# EFEMP1 – EGF containing fibulin extracellular matrix protein 1 in Gallus gallus

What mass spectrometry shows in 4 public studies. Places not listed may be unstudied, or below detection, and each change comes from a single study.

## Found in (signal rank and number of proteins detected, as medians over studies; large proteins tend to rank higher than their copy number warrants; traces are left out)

bursa of Fabricius (Gallus gallus with Reticuloendotheliosis virus) — no. 1400 of 5600 (1 study)
liver — no. 2300 of 5300 (1 study)
brain — no. 3900 of 6300 (1 study)

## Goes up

chondrogenic micromass cultures from chicken embryonic limb bud chondroprogenitor cells; day 6 vs day 1 of chondrogenic culture: 2.1× (n=3)